**SAOUHSC_01626 Proline dipeptidase, putative, Staphylococcus aureus**

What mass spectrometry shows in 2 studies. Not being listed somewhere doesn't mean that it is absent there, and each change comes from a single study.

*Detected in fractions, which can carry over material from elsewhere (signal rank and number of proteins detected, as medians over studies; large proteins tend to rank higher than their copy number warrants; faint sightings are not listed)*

- cultured cells, culture medium	rank 110 of 800 (1 study)

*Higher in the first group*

- Staphylococcus aureus NCTC 8325 cultures in exponential growth phase; 3.13 µM I16 vs DMSO, exponential phase: 1.5× (n=3)
- Staphylococcus aureus NCTC 8325 cultures in stationary growth phase; 3.13 µM I16 vs DMSO, stationary phase: 1.5× (n=3)